Title: l(3)72Dp (Folate gamma-glutamyl hydrolase) in Drosophila melanogaster

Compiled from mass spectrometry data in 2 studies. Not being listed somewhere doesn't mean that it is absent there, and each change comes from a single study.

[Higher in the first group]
Drosophila melanogaster prepupae | Lsp2 knockdown vs control | 1.8× (n=6)

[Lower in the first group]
dissected guts of adult male Drosophila melanogaster | P. entomophila infection (6 h) vs uninfected | 1.7× (n=5)
dissected guts of adult male Drosophila melanogaster | P. entomophila infection (16 h) vs uninfected | 2.4× (n=5)
dissected guts of adult female Drosophila melanogaster | P. entomophila infection (16 h) vs uninfected | 3.8× (n=5)